## Cfap57, Cilia- and flagella-associated protein 57, Mus musculus [Q9D180]

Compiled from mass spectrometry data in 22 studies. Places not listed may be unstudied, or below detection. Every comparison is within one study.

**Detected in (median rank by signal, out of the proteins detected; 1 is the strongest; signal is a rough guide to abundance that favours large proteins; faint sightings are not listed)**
sperm  #380 of 4600 (2 studies, 350 to 420)
testis  #910 of 5500 (4 studies, 600 to 2100)
round spermatids  #1200 of 6100 (2 studies, 600 to 1900)
forebrain  #2100 of 7600 (1 study)
heart infarct border zone  #1500 of 2900 (1 study)
alveolar type 2 cells  #1800 of 3700 (1 study)
cortical GFP-negative cells  #1700 of 3200 (1 study)
Purkinje cells  #1700 of 2600 (1 study)
lung  #3000 of 7700 (4 studies, 2700 to 5700)
spinal cord  #3100 of 6900 (1 study)
lung tumor  #2600 of 4400 (1 study)
astrocytes  #3300 of 6200 (1 study)
spermatocytes  #4300 of 7000 (1 study)

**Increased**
sorted male germ cells from mouse testis; early pachytene vs zygotene spermatocytes: 4.1x (n=3)

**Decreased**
heart tissue of mice; heterozygous Chchd10 mutant knock-in vs wild type: 2.1x (n=4)
sperm from the cauda epididymis of 8-week-old male mice; Tmem232 knockout vs wild type: 3x (n=3)